Danio rerio scamp5 Secretory carrier-associated membrane protein 5

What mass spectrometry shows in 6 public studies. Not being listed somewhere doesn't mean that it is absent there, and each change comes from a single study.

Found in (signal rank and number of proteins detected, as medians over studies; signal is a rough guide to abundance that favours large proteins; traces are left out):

* brain — #200 of 800 (1 study)
* telencephalon — #440 of 700 (1 study)
* retina — #690 of 1300 (1 study)
* embryo — #1700 of 7700 (1 study)
* larva — #1800 of 6000 (1 study)
* eye — #1300 of 2700 (1 study)